**Escherichia coli bamE – Outer membrane protein assembly factor BamE**

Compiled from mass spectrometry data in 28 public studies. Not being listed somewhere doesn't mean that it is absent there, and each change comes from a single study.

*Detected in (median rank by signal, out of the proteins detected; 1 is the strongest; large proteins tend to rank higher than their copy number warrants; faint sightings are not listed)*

adhered cells; #490 of 1000 (1 study)
cultured cells; #700 of 1900 (21 studies, middle half 570 to 880)
biofilm; #760 of 1800 (1 study)

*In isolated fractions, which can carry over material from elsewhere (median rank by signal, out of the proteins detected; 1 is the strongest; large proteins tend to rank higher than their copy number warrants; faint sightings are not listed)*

cultured cells, insoluble fraction; #250 of 2000 (2 studies, 140 to 360)
cultured cells, membranes; #210 of 1300 (1 study)
cultured cells, 50S ribosomal particles; #260 of 860 (1 study)
cultured cells, membrane vesicles; #440 of 1500 (1 study)
cultured cells, membrane vesicles, gradient fraction 8; #550 of 2000 (1 study)

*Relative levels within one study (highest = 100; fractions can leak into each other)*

fractions of cultured cells: membrane vesicles, gradient fraction 8 100, membrane vesicles 95, membrane vesicles, gradient fraction 10 83, membrane vesicles, gradient fraction 7 73, down to membrane vesicles, gradient fraction 2 16

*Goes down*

Escherichia coli W3110 Δrha cells carrying a rhamnose-inducible expression vector, grown in LB; periplasmic hGH production (PhoA signal peptide) vs empty vector: quantified only in empty vector (n=3)
uropathogenic Escherichia coli CFT073 cells grown in MOPS glucose minimal medium; fur ryhB double deletion vs wild type, anaerobic growth: 2-fold (n=3)
Escherichia coli K-12 cells growing in LB; 90 min outgrowth vs stationary phase (0 min): 7.5-fold (n=2)
soluble fraction of E. coli delta metC cells grown in minimal medium to stationary phase; Resc4 expression vs natural metC expression: 2-fold (n=3)